Title: Staphylococcus aureus SAUSA300_0683 (Lactose phosphotransferase system repressor) [A0A0H2XH29]

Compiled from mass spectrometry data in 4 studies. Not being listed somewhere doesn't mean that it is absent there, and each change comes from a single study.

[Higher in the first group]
  6 µM L15 (5 h) vs DMSO [Staphylococcus aureus USA300 Lac (JE2) cells]: 2.7-fold (n=4)
  growth in milk vs growth on bovine serum [Staphylococcus aureus JE2 (MRSA) cultures grown on agar]: 2.2-fold (n=5)

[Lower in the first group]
  6 h vs 3 h of growth [cells of Staphylococcus aureus USA300 LAC grown in TSB]: 1.6-fold (n=4)
  16 h vs 3 h of growth [cells of Staphylococcus aureus USA300 LAC grown in TSB]: 2.6-fold (n=4)
  cefazolin (16 µg/mL) vs untreated [Staphylococcus aureus USA300 JE2 cultures in BHI broth]: 1.7-fold (n=3)
  growth on bovine serum vs growth on BHI [Staphylococcus aureus JE2 (MRSA) cultures grown on agar]: 1.8-fold (n=5)